Gallus gallus Mylk – Myosin light chain kinase, smooth muscle

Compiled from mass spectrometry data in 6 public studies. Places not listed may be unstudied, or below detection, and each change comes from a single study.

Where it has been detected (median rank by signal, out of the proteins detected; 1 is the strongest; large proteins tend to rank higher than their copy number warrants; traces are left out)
  bursa of Fabricius (Gallus gallus with Reticuloendotheliosis virus) [#90 of 5600 (1 study)]
  liver [#1400 of 5300 (1 study)]
  embryonic fibroblasts [#1100 of 2300 (1 study)]
  brain [#3800 of 6300 (1 study)]

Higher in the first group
  day 15 vs day 1 of chondrogenic culture — chondrogenic micromass cultures from chicken embryonic limb bud chondroprogenitor cells — 9.8× (n=3)
  day 6 vs day 1 of chondrogenic culture — chondrogenic micromass cultures from chicken embryonic limb bud chondroprogenitor cells — 15× (n=3)

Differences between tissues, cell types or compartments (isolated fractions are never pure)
  migrasomes (collagen) vs cell body — Gallus gallus embryo cells — 1.6× higher (n=3)